== Phenazine biosynthesis-like domain-containing protein (PBLD) in Homo sapiens ==

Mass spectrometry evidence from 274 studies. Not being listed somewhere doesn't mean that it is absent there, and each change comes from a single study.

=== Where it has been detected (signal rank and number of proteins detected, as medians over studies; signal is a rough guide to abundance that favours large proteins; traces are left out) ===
jejunal enterocytes: #100 of 6200 (1 study)
kidney tubulointerstitium: #120 of 6800 (1 study)
jejunal mucosa: #130 of 6400 (1 study)
kidney: #150 of 2700 (10 studies, middle half 130 to 220)
kidney cortex: #220 of 4600 (2 studies, 180 to 270)
liver: #240 of 4700 (20 studies, middle half 160 to 310)
primary hepatocytes: #280 of 4900 (3 studies, 240 to 350)
hepatocytes: #260 of 3500 (7 studies, 100 to 600)
tubulointerstitium: #210 of 1300 (1 study)
exocrine pancreas: #480 of 5800 (2 studies, 280 to 690)
bile: #290 of 2000 (2 studies, 280 to 300)
liver spheroids: #410 of 3700 (2 studies, 330 to 500)
hepatocyte spheroids: #400 of 3200 (3 studies, 230 to 430)
Caco-2 cells: #540 of 5200 (3 studies, 250 to 5000)
pancreas: #460 of 3600 (6 studies, 250 to 1000)
choroid plexus organoids: #620 of 6300 (1 study)
small intestine epithelium: #240 of 890 (1 study)
liver perfusate: #110 of 170 (1 study)
ileum: #530 of 3500 (1 study)
colon goblet cells: #760 of 6800 (1 study)
ileal surface epithelium: #300 of 1100 (1 study)
kidney tubules: #750 of 5000 (1 study)
terminal ileum: #470 of 1500 (1 study)
pancreatic duct-like organoids: #770 of 3900 (1 study)
intestine: #620 of 2400 (2 studies, 550 to 680)
liver microtissues: #470 of 1300 (1 study)
22Rv1 cells: #940 of 5100 (6 studies, 730 to 4100)
metastatic pancreatic ductal adenocarcinoma tumor: #1300 of 7000 (1 study)
duodenum: #610 of 1500 (1 study)
glomerulus: #680 of 1800 (3 studies, 450 to 930)
coronary artery smooth muscle cells: #1000 of 3800 (1 study)
pancreatic islets: #1100 of 4700 (3 studies, 380 to 1200)
epithelium overlying fibroblastic foci: #920 of 2500 (1 study)
exocrine pancreas parenchyma: #920 of 2500 (1 study)
colon mucosa: #1200 of 3700 (4 studies, 940 to 1500)
prostate tumor orthograft (Homo sapiens with Mus musculus): #1000 of 3000 (1 study)
glomeruli: #840 of 1900 (3 studies, 380 to 910)
blood: #600 of 950 (1 study)
intestinal organoid monolayers (Homo sapiens with microbial community): #1600 of 6300 (1 study)
urine: #990 of 2200 (3 studies, 790 to 1000)
liver metastasis: #1700 of 7000 (1 study)
transplanted colon organoids: #1500 of 4700 (1 study)
pancreatic tumor: #2200 of 8200 (2 studies, 1700 to 2600)
thrombus: #1200 of 2300 (1 study)
VCaP cells: #2000 of 6300 (2 studies, 1300 to 2800)
esophagus: #1800 of 4700 (2 studies, 1400 to 2100)
pancreatic stroma: #1900 of 5300 (1 study)
cultured adipocytes: #2000 of 6000 (1 study)
BT-549 cells: #1900 of 4800 (1 study)
HepaRG cells: #1300 of 2200 (3 studies, 680 to 1500)
colon: #1900 of 4400 (6 studies, 1700 to 2600)
kidney organoids: #1800 of 3800 (2 studies)
mammary xenograft tumor (Homo sapiens with Mus musculus): #2600 of 8100 (1 study)
adipocytes: #1800 of 3700 (2 studies, 1800 to 1900)
cerebral cortex: #2400 of 6100 (2 studies, 2100 to 2600)
colorectal tumor: #2400 of 6100 (3 studies, 2000 to 2600)
medulla oblongata: #1700 of 2900 (1 study)
colorectal adenoma: #2300 of 5200 (2 studies, 1600 to 2900)
rectal cancer: #2000 of 4000 (1 study)
T47D cells: #2400 of 5300 (4 studies, 1100 to 3600)
pancreatic tumor epithelium: #2000 of 3200 (1 study)
myocardium: #2700 of 6000 (1 study)
white matter: #2100 of 3600 (1 study)
HCC1937 cells: #2200 of 4100 (1 study)
substantia nigra: #2500 of 5200 (1 study)
BT-474 cells: #2600 of 5400 (2 studies, 1800 to 3400)
nasal epithelium ALI culture (Homo sapiens with Severe acute respiratory syndrome coronavirus 2): #2400 of 4300 (1 study)
medulloblastoma tumor: #3300 of 8300 (1 study)
cerebral organoids: #3100 of 6800 (3 studies, 1100 to 5300)
skeletal muscle myotubes: #2200 of 3400 (2 studies, 2100 to 2300)
frontal cortex: #2800 of 5500 (2 studies, 1200 to 4300)
Caco-2 cells (Homo sapiens with Severe acute respiratory syndrome coronavirus 2): #2800 of 5200 (3 studies, 2200 to 5000)
brain organoids (Homo sapiens with Oropouche virus): #2800 of 5200 (1 study)
nasal epithelium ALI culture: #2500 of 4300 (1 study)
entorhinal cortex: #2700 of 4800 (1 study)
pancreatic stellate cells: #2600 of 4200 (1 study)
cardiac organoids: #2900 of 5200 (2 studies, 2300 to 3500)
honeycomb cyst airway: #2400 of 3500 (1 study)
HUVEC: #3300 of 6500 (1 study)
HMC3 cells: #3800 of 8200 (1 study)
cardiac fibroblasts: #2600 of 3900 (1 study)
pancreatic neuroendocrine neoplasm: #3500 of 7000 (1 study)
brain: #3400 of 6300 (1 study)
differentiated neural progenitor cells: #3300 of 5900 (1 study)
medulloblastoma: #3800 of 7700 (2 studies, 3300 to 4300)
MRC-5 cells: #3500 of 5900 (1 study)
iPSC-derived cardiomyocytes: #3700 of 6300 (2 studies, 3600 to 3800)
HFFF-TERT fibroblasts: #3500 of 5700 (1 study)
cortical organoids: #3700 of 6100 (1 study)
interventricular septum: #3500 of 5400 (1 study)
MRC-5 cells (Homo sapiens with Simian adenovirus Y25 with Severe acute respiratory syndrome coronavirus 2): #3700 of 5900 (1 study)
iPSC-derived dopaminergic neurons: #4500 of 8800 (1 study)
anterior lens capsule: #3500 of 5500 (1 study)
skin fibroblasts: #4200 of 7300 (2 studies, 3500 to 4900)
LGG275 astrocytoma cells: #3600 of 5300 (1 study)
dermal fibroblasts: #4000 of 6700 (2 studies, 2500 to 5600)
iPSC-derived astrocytes (Homo sapiens with JC polyomavirus): #4300 of 7600 (1 study)
induced neurons: #4600 of 8700 (2 studies, 3700 to 5500)
HFFF-TERT fibroblasts (Homo sapiens with Vaccinia virus): #3800 of 5800 (1 study)
hippocampus: #3600 of 5300 (1 study)
OPM-2 cells: #4500 of 8100 (1 study)
A549 cells: #4100 of 6500 (7 studies, 1900 to 5600)
mesangial cells: #4200 of 6800 (1 study)
iPSC-derived endothelial cells: #4200 of 6700 (1 study)
LP-1 cells: #4600 of 8100 (1 study)
A549-hACE2 cells: #4200 of 6700 (1 study)
lung: #5100 of 9800 (2 studies, 4200 to 6000)
low-grade serous ovarian carcinoma cell lines: #3800 of 5500 (1 study)
synovial membrane: #4400 of 7000 (1 study)
HEK293T cells: #4900 of 8300 (4 studies, 2900 to 7000)
TT cells: #4800 of 8100 (1 study)
JJN-3 cells: #4900 of 8400 (1 study)
SW1463 cells: #5000 of 8600 (1 study)
A549-hACE2 cells (Homo sapiens with Severe acute respiratory syndrome coronavirus 2): #4400 of 6700 (1 study)
thoracic aorta: #4500 of 6800 (1 study)
EBC-1 cells: #4600 of 7100 (1 study)
HEK293 cells: #5200 of 9200 (3 studies, 5100 to 6300)
ovarian tumor: #5200 of 8900 (1 study)
COR-L24 cells: #5100 of 8500 (1 study)
colon organoids: #4800 of 7500 (1 study)
prostate cancer organoids: #4700 of 7100 (1 study)
MCF-7 cells: #4700 of 7100 (4 studies, 800 to 5100)
A549 cells (Homo sapiens with Simian adenovirus Y25 with Severe acute respiratory syndrome coronavirus 2): #4500 of 6400 (1 study)
renal proximal tubular epithelial cells: #4900 of 7500 (1 study)
mesenchymal stem cells: #4800 of 7200 (2 studies, 4700 to 4900)
renal proximal tubular epithelial cells (Homo sapiens with BK polyomavirus): #4900 of 7500 (1 study)
breast: #5000 of 7300 (1 study)
MCF7 and T47D cells: #5000 of 7400 (1 study)
lentoid bodies: #5500 of 8700 (1 study)
skin organoid epidermis: #4900 of 7100 (1 study)
NCI-H660 cells: #6000 of 9500 (1 study)
LS1034 cells: #5500 of 7900 (1 study)
iPSC-derived neural cells: #5700 of 8300 (1 study)
SH-SY5Y cells: #6000 of 8900 (2 studies, 5500 to 6600)
1321N1 cells: #6700 of 11000 (1 study)
Mast97 cells: #6000 of 8700 (1 study)
MAST109 cells: #6000 of 8700 (1 study)
Huh7 cells: #6500 of 9800 (3 studies, 5100 to 7500)
kidney tubular epithelial cells: #6400 of 9200 (1 study)
D283 Med cells: #6700 of 9600 (1 study)
Merkel cell carcinoma xenograft tumor (Homo sapiens with Mus musculus): #7200 of 11000 (1 study)

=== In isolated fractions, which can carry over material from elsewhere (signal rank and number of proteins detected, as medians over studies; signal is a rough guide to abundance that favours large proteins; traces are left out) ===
liver, S9 fraction: #93 of 850 (1 study)
primary hepatocytes, culture medium: #210 of 870 (1 study)
amniotic fluid, extracellular vesicles: #470 of 4100 (2 studies, 360 to 580)
liver, RIPA-soluble fraction: #350 of 2200 (1 study)
liver, RIPA-insoluble fraction: #360 of 1600 (1 study)
glomerulus, cellular fraction: #460 of 2300 (1 study)
urine, extracellular vesicles: #550 of 2700 (3 studies, 240 to 620)
kidney tubulointerstitium, extracellular matrix-enriched fraction: #440 of 1500 (1 study)
liver, low-speed pellet: #710 of 3600 (1 study)
liver, microsomes: #830 of 3800 (1 study)

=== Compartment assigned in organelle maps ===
cytosol: HEK293 cells, SGBS adipocytes, SGBS preadipocytes, iNeurons

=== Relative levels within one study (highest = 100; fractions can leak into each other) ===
T47D cells 100, HCC1419 cells 41, HCC38 cells 40, MCF7 cells 39, down to SUM149PT cells 23
SUM185PE cells 100, MDA-MB-453 cells 96, MDA-MB-468 cells 60, HCC2157 cells 55, down to MDA-MB-231 cells 39
COG-LL-402h cells 100, COG-LL-394h cells 93, MHH-CALL-3 cells 82, COG-LL-319h cells 73, down to A3 cells 16
adipocytes 100, white adipose tissue 52, stromal vascular fraction 18
HuH-1 cells 100, SNU-182 cells 61, Huh7 cells 38, PH5CH hepatocytes 22, down to HLE cells 5
HuH-1 cells 100, SNU-182 cells 61, Huh7 cells 38, PH5CH cells 21, down to HLE cells 5

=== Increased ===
human 1BR3-hTERT immortalized fibroblasts | 6 Gy irradiation (48 h) vs untreated, in PBRM1 knockout cells | 1.5-fold (n=2)
human 22Rv1 prostate cancer cells vs human RWPE-1 benign prostate epithelial cells | 22Rv1 prostate cancer cells vs benign RWPE-1 cells, both in MEM | 24-fold (n=3)
human 22Rv1 prostate cancer cells expressing CRISPRi | PTGES3 CRISPRi knockdown vs control sgRNA | 1.9-fold (n=3)
human A673 Ewing sarcoma cells with doxycycline-inducible EWSR1-FLI1 shRNA | doxycycline-induced EWSR1-FLI1 knockdown vs untreated | 2-fold (n=3)
human ASC/TERT1 adipose-derived mesenchymal stem cells carrying an empty vector | osteogenic induction for 14 days vs growth medium (day 0), mock control cells | 4.4-fold (n=3)
human ASC/TERT1 adipose-derived mesenchymal stem cells carrying a control shRNA vector | osteogenic induction for 14 days vs growth medium (day 0), control shRNA cells | 5.7-fold (n=3)
brain tissue from human donors | c9+FTLD-TDP vs healthy control | 2-fold (n=10)
human Calu-3 cells | SARS-CoV-2 infection (24 h) vs mock | 1.6-fold (n=3)
differentiated epithelial cells of human colon organoids grown in vitro vs stem cells of human colon organoids grown in vitro | differentiated cells vs stem cells | 3.7-fold (n=3)
goblet cells of human colon organoids grown in vitro vs stem cells of human colon organoids grown in vitro | goblet cells vs stem cells | 1.5-fold (n=3)
10-week cortical organoids differentiated from human induced pluripotent stem cells vs human induced pluripotent stem cells (UCLiOO017-A-1 line) | cortical organoids (IDMA medium) vs undifferentiated iPSCs | quantified only in IDMA organoid (n=3)
cultured human cells (FamC set) | Torin vs DMSO | 1.6-fold (n=4)
human neural stem cells differentiated in culture for 14 days vs human neural stem cells in culture | 14 days of differentiation (PBS) vs undifferentiated | 1.7-fold (n=3)
adipocytes differentiated in culture from stromal vascular fraction cells of human subcutaneous adipose tissue | rosiglitazone vs solvent control | 2.9-fold (n=7)
frontal cortex tissue homogenates from human donors | cerebral amyloid angiopathy vs non-demented controls (Braak 0-3) | 1.6-fold (n=5)
human GSC456 glioblastoma stem cells | YRDC knockdown vs control knockdown, both in high threonine medium | 2.9-fold (n=4)
human HCC827 lung adenocarcinoma cells | gefitinib-resistant HCC827/GR vs parental HCC827 | quantified only in GR resistant (n=3)
left ventricular myocardium of adult women | non-peripartum cardiomyopathy vs healthy donors | 1.7-fold (n=4)
human HEK cells with inducible His-tagged AFG3L2 | doxycycline-induced AFG3L2 E408Q vs uninduced (DMSO) | 1.7-fold (n=5)
human HEK293T cells | chronic heat stress 39 °C for 4 days vs 37 °C, Hsp90β knockout | 2-fold (n=3)
human hTERT RPE-1 retinal pigment epithelial cells | ionizing radiation-induced senescence vs proliferating cells | 3.9-fold (n=4)
NP-40-soluble fraction of human IMR90 lung fibroblasts | replicative senescent vs proliferative | 1.6-fold (n=4)
proliferative early-passage human IMR90 lung fibroblasts | Inflachromene (5 days) vs untreated | 1.8-fold (n=3)
proliferative early-passage human IMR90 lung fibroblasts | DMAG-17 (3 days) vs untreated | 1.7-fold (n=3)
proliferative early-passage human IMR90 lung fibroblasts | serum starvation (0.01% FBS, 1 day) vs complete medium | 1.7-fold (n=3)
human IMR90 lung fibroblasts | replicative senescence vs proliferative cells | 1.6-fold (n=4)
induced hepatocytes differentiated from human iPSCs in culture vs human induced pluripotent stem cells | induced hepatocytes vs iPSCs, both control | quantified only in iHep control (n=5)
H9 human embryonic stem cells differentiating into induced neurons by NGN2 induction | day 1 vs day 0 of neuronal differentiation | 1.9-fold (n=2)
H9 human embryonic stem cells differentiating into induced neurons by NGN2 induction | day 2 vs day 0 of neuronal differentiation | 3.1-fold (n=2)
H9 human embryonic stem cells differentiating into induced neurons by NGN2 induction | day 4 vs day 0 of neuronal differentiation | 4.8-fold (n=2)
H9 human embryonic stem cells differentiating into induced neurons by NGN2 induction | day 6 vs day 0 of neuronal differentiation | 5.2-fold (n=2); this study has 3 more such comparisons
human iPSC-derived cells carrying doxycycline-inducible NGN2, cultured feeder-free | day 7 of neuronal induction vs undifferentiated iPSCs | 18-fold (n=3)
human iPSC-derived cells carrying doxycycline-inducible NGN2, cultured feeder-free | day 14 of neuronal induction vs undifferentiated iPSCs | 13-fold (n=3)
human iPSC-derived cardiomyocytes | day 60 vs day 5 of maturation, wild type | 17-fold (n=3)
human iPSC-derived cardiomyocytes | day 60 vs day 5 of maturation, cTnC D65A mutant | 24-fold (n=3)
human KOLF2.1J iPSCs differentiated into neurons in culture | day 3 of neuronal differentiation vs undifferentiated iPSCs | quantified only in day 3 (n=5)
human KOLF2.1J iPSCs differentiated into neurons in culture | day 7 of neuronal differentiation vs undifferentiated iPSCs | quantified only in day 7 (n=5)
human KOLF2.1J iPSCs differentiated into neurons in culture | day 10 of neuronal differentiation vs undifferentiated iPSCs | quantified only in day 10 (n=5)
human KOLF2.1J iPSCs differentiated into neurons in culture | day 14 of neuronal differentiation vs undifferentiated iPSCs | quantified only in day 14 (n=5); this study has 2 more such comparisons
human Ff-I01 iPSCs differentiated into hepatocyte-like cells in 2D culture | day 7 of differentiation vs day 0 iPSCs | 1.8-fold (n=3)
human Ff-I01 iPSCs differentiated into hepatocyte-like cells in 2D culture | day 9 of differentiation vs day 0 iPSCs | 2.3-fold (n=3)
human Ff-I01 iPSCs differentiated into hepatocyte-like cells in 2D culture | day 11 of differentiation vs day 0 iPSCs | 2.1-fold (n=3)
human Ff-I01 iPSCs differentiated into hepatocyte-like cells in 2D culture | day 13 of differentiation vs day 0 iPSCs | 2.1-fold (n=3)
human Ff-I01 iPSCs differentiated into hepatocyte-like cells in 2D culture | day 17 of differentiation vs day 0 iPSCs | 6.4-fold (n=2)
human jejunal enteroids derived from adult stem cells | basal-out suspension culture vs Matrigel culture, both in differentiation medium for 6 days | 42-fold (n=4)
human jejunal enteroids derived from adult stem cells | apical-out suspension culture vs Matrigel culture, both in differentiation medium for 6 days | 110-fold (n=4)
immortalized human KM155C25 skeletal muscle satellite cells | differentiation day 4 (96 h) vs proliferating myoblasts (day -1) | 1.4-fold (n=3)
human MCF-7 breast cancer cells FACS-sorted from 3D spheroids | co-culture with neural progenitor cells vs spheroids alone | 1.4-fold (n=4)
human MCF7 breast cancer cells | long-term estrogen-deprived (LTED) cells in their own estrogen-free medium vs parental cells in normal medium | 2.5-fold (n=3)
human MCF7 breast cancer cells | long-term estrogen deprivation vs parental regular medium | 2.1-fold (n=3)
human MM.1S multiple myeloma cells | YKL-06-102 (24 h) vs DMSO | 1.4-fold (n=2)
primary human myotubes differentiated in culture from skeletal muscle myoblasts in serum-free medium | IGF1 supplementation vs none, day 7 of differentiation | 1.6-fold (n=4)
primary human myotubes differentiated in culture from skeletal muscle myoblasts in serum-free medium | day 10 vs day 1 of differentiation, with IGF1 | 2-fold (n=4)
human PANC-1 pancreatic cancer cells | RMC-7977 (168 h) vs DMSO | 4.5-fold (n=3)
human pancreatic ductal adenocarcinoma cells | sotorasib (5 days) vs DMSO | 1.6-fold (n=3)
human POE Ewing sarcoma cells with doxycycline-inducible EWSR1-FLI1 shRNA | doxycycline-induced EWSR1-FLI1 knockdown vs untreated | 1.8-fold (n=3)
human RD-ES Ewing sarcoma cells with doxycycline-inducible EWSR1-FLI1 shRNA | doxycycline-induced EWSR1-FLI1 knockdown vs untreated | 2-fold (n=3)
human ReNcell neural stem cells differentiated into neurons | day 3 vs day 0 of neuronal induction, 2D culture | 3.4-fold (n=2)
human ReNcell neural stem cells differentiated into neurons | day 8 vs day 0 of neuronal induction, 2D culture | 6.6-fold (n=2)
human ReNcell neural stem cells differentiated into neurons | day 18 vs day 0 of neuronal induction, 2D culture | 6.9-fold (n=2)
human ReNcell neural stem cells differentiated into neurons | day 3 vs day 0 of neuronal induction, 3D culture | 2.1-fold (n=2); this study has 2 more such comparisons
human RPE1 cells arrested in G1 with palbociclib | palbociclib 6 days vs 2 days | 1.6-fold (n=3)
human RPE1 cells arrested in G1 with palbociclib | palbociclib alone (enlarged) vs palbociclib plus Torin1 for 6 days | 1.7-fold (n=3)
human SH-SY5Y neuroblastoma cells | differentiated vs undifferentiated, wild type | 2.1-fold (n=3)
human SH-SY5Y neuroblastoma cells | differentiation for 10 days vs undifferentiated, wild type | 1.6-fold (n=3)
human SKOV3-IP1 ovarian cancer cells | 500 nM decitabine vs untreated | quantified only in decitabine (n=3)
human SU-DHL-6 diffuse large B cell lymphoma cells | DOT1L inhibitor plus EZH2 inhibitor vs DMSO | 1.7-fold (n=4)
human SW620 colorectal adenocarcinoma cells vs human SW480 colorectal adenocarcinoma cells | SW620 vs SW480 cells | 1.4-fold (n=3)
human TOV-112D ovarian cancer cells treated with transfection reagent | tRNALeu(TAA) transfection vs no tRNA, both with 100 nM camptothecin | 1.9-fold (n=3)

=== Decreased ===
human 22Rv1 prostate cancer cells | long-term zinc treatment vs untreated | 1.9-fold (n=3)
extracellular vesicles isolated from human amniotic fluid | term vs second trimester gestation | 20-fold (n=6)
human Calu-3 lung adenocarcinoma cells | alpha variant SARS-CoV-2 (7 days) vs not infected | 1.4-fold (n=3)
formalin-fixed paraffin-embedded tissue from colorectal cancer patients | primary colorectal cancer tumour vs normal colon tissue | 3.1-fold (n=16)
colon tissue from colorectal cancer patients | colorectal cancer tumor vs adjacent normal tissue | 2.4-fold (n=45)
microdissected parenchymal regions of pancreas from pancreatic ductal adenocarcinoma patients | neoplastic parenchyma vs histologically healthy acinar parenchyma | 4.7-fold (n=9)
laser-microdissected epithelial cells from human fallopian tube lesions and high-grade serous carcinoma | STIL vs FOXJ1-negative epithelium | 2.8-fold (n=8)
laser-microdissected epithelial cells from human fallopian tube lesions and high-grade serous carcinoma | invasive carcinoma vs FOXJ1-negative epithelium | 2.4-fold (n=6)
human HEK293 wild-type cells | hypoxia (1% O2, 1 week) vs normoxia (21% O2) | quantified only in Normoxia (n=3)
differentiated human HepaRG hepatocyte-like cells | high-dose deoxynivalenol vs DMSO vehicle | 1.8-fold (n=4)
human HepG2 hepatoma cells | acetaminophen plus interleukin-6 vs interleukin-6 alone | 1.5-fold (n=3)
human induced pluripotent stem cells 201B7 vs human dermal fibroblasts HDF1388 in culture | iPSC 201B7 vs parental dermal fibroblasts | quantified only in Fibroblasts (n=3)
adjacent non-tumour kidney tissue from patients with chromophobe renal cell carcinoma | chromophobe renal cell carcinoma tumour vs adjacent healthy kidney tissue | quantified only in healthy kidney (n=10)
formalin-fixed paraffin-embedded kidney transplant biopsies from patients | T-cell-mediated rejection vs stable graft function control | 2.7-fold (n=5, technical repeats)
formalin-fixed paraffin-embedded kidney transplant biopsies from patients | polyomavirus BK nephropathy vs stable graft function control | 2.9-fold (n=5, technical repeats)
kidney organoids differentiated from human induced pluripotent stem cells | day 34 vs day 22 of differentiation | 7.1-fold (n=3)
liver tissue from patients with hepatocellular carcinoma | hepatocellular carcinoma tumor vs adjacent non-tumor tissue | 10-fold (n=124)
liver tissue of hepatocellular carcinoma patients | hepatocellular carcinoma tumor vs matched adjacent non-tumor tissue | 5-fold (n=8)
formalin-fixed paraffin-embedded liver tissue from patients with hepatocellular carcinoma | lymphocyte-rich hepatocellular carcinoma vs adjacent normal tissue | 2.6-fold (n=13)
immune cell-depleted cell pellets (tumor, hepatocyte and stromal cells) from liver tissue of patients with hepatocellular carcinoma | hepatocellular carcinoma tumor vs adjacent non-tumorous liver | 6.2-fold (n=29)
RIPA-soluble protein fraction of human liver tissue | severe alcohol-related hepatitis vs healthy liver | 4.7-fold (n=11)
RIPA-soluble protein fraction of human liver tissue | alcohol-related cirrhosis vs healthy liver | 2.3-fold (n=11)
RIPA-insoluble protein fraction of human liver tissue | severe alcohol-related hepatitis vs healthy liver | 3.8-fold (n=11)
early-stage non-small cell lung cancer tumours | squamous cell carcinoma vs adenocarcinoma | 1.7-fold (n=32)
early-stage non-small cell lung cancer tumours | large cell carcinoma vs adenocarcinoma | 1.5-fold (n=22)
early-stage non-small cell lung cancer tumours | large cell neuroendocrine carcinoma vs adenocarcinoma | 1.6-fold (n=10)
formalin-fixed paraffin-embedded pancreas tissue from people | acinar cell carcinoma vs normal | 8.5-fold (n=9)
formalin-fixed paraffin-embedded pancreas tissue from people | pancreatoblastoma vs normal | 12-fold (n=9)
formalin-fixed paraffin-embedded pancreas tissue from people | pancreatic ductal adenocarcinoma vs normal | 35-fold (n=9)
human induced pluripotent stem cell-derived retinal pigment epithelium monolayers | 48 h after enzymatic dissociation vs undissociated monolayer | 1.5-fold (n=3)
in vitro differentiated human SGBS adipocytes | 10 µM TBBPA vs DMSO (8 days) | 1.7-fold (n=4)
human SK-N-BE2 neuroblastoma cells expressing Cas9 | MPP8 knockout vs non-targeting control | quantified only in NTC control (n=3)

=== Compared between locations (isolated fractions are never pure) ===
Homo sapiens | primary adipocytes vs stromal vascular fraction | 5.7-fold higher (n=7)
extracellular vesicles isolated by density gradient from postmortem brain tissue of individuals with Alzheimer's disease | density fraction 4 (endo-lysosomal-enriched EVs) vs fraction 1 (plasma membrane-enriched EVs) | 2.8-fold lower (n=8)
extracellular vesicles isolated by density gradient from postmortem brain tissue of individuals with Alzheimer's disease | density fraction 7 (mitochondria-enriched EVs) vs fraction 4 (endo-lysosomal-enriched EVs) | 2.6-fold lower (n=8)
extracellular vesicles isolated by density gradient from postmortem brain tissue of individuals with Alzheimer's disease | density fraction 8 vs fraction 1 | 5.3-fold lower (n=5)
laser-microdissected epithelial cells from human fallopian tube lesions and high-grade serous carcinoma | FOXJ1-positive vs FOXJ1-negative epithelium | 3-fold higher (n=25)
Homo sapiens | liver sinusoidal endothelial cells vs hepatocytes | quantified only in Hepatocytes (n=3)
Homo sapiens | ductal organoids vs exocrine tissue | 7-fold lower (n=2)
Homo sapiens | islets vs exocrine tissue, non-pregnant | 5.2-fold lower (n=6)
Homo sapiens | PC3 vs 22RV1 cells, both vehicle controls in full medium | 17-fold lower (n=2)